Title: Danio rerio itgb3a – Integrin beta

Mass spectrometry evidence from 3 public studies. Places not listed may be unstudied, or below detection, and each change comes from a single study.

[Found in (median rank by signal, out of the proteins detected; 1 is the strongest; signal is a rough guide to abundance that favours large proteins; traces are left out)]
- larval trunk: no. 1900 of 5700 (1 study)
- sperm: no. 3000 of 4700 (1 study)
- larva: no. 3600 of 6000 (1 study)